Title: OEP162 (Outer envelope pore protein 16-2, chloroplastic) in Arabidopsis thaliana [Q0WMZ5]

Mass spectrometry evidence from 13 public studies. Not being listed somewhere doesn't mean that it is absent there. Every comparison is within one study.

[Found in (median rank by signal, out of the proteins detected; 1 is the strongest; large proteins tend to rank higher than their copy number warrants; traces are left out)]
• dry seed — rank 66 of 2800 (1 study)
• seed — rank 94 of 1400 (3 studies, 67 to 250)
• seedling — rank 1700 of 4900 (7 studies, 490 to 3800)

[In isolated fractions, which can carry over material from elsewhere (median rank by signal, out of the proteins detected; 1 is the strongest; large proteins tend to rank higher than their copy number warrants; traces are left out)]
• seed, polysomes — rank 110 of 5300 (1 study)
• seed, monosomes — rank 160 of 6300 (1 study)
• pollen, mitochondria — rank 100 of 880 (1 study)

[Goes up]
• Cvi-0 vs Col-0, imbibed seeds, monosomal fraction, in seeds of Arabidopsis thaliana accession Cvi-0 vs seeds of Arabidopsis thaliana accession Col-0: 2.3x (n=3)
• lon1-1 mutant vs wild type Col-0, in 8-day-old dark-grown seedlings of Arabidopsis thaliana: 2.7x (n=3)

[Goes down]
• 26 h vs 6 h after imbibition, in seeds of Arabidopsis thaliana Col-0: 1.6x (n=3)
• 48 h white light vs 0 h (etiolated), in whole seedlings of Arabidopsis thaliana Col-0 grown 3 days in the dark: 2.1x (n=3)
• 72 h white light vs 0 h (etiolated), in whole seedlings of Arabidopsis thaliana Col-0 grown 3 days in the dark: 4.7x (n=3)
• 96 h white light vs 0 h (etiolated), in whole seedlings of Arabidopsis thaliana Col-0 grown 3 days in the dark: 9x (n=3)